**Rattus norvegicus Cdca7l (Cell division cycle-associated 7-like protein)**

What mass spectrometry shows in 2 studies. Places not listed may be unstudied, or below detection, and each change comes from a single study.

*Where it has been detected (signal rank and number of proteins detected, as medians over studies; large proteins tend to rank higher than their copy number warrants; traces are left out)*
- heart primordium: no. 3100 of 7200 (1 study)
- INS-1E cells: no. 4400 of 10000 (1 study)

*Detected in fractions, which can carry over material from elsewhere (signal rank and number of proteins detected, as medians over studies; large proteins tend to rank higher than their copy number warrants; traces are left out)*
- INS-1E cells, nucleus: no. 1500 of 9300 (1 study)
- INS-1E cells, membranes: no. 2700 of 9300 (1 study)

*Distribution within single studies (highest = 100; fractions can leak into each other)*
- fractions of INS-1E cells: nucleus 100, membranes 32, whole 16

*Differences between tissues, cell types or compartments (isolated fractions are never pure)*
- membrane fraction vs total lysate — Rattus norvegicus INS-1E cells — 1.6× higher (n=3)
- nucleus vs total lysate — Rattus norvegicus INS-1E cells — 5.7× higher (n=3)